Brassica oleracea Subtilisin-like protease (A0A0D3E2H6)

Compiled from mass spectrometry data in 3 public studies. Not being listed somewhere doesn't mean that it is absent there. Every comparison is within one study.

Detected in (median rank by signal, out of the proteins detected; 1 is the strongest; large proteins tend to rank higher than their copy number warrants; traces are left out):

leaf [#3500 of 5200 (1 study)]

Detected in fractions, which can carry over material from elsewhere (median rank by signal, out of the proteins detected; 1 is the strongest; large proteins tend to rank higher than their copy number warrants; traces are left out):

oral secretion, regurgitant (Pieris brassicae with Brassica oleracea) [#64 of 480 (1 study)]
apoplast, extracellular vesicles [#110 of 890 (1 study)]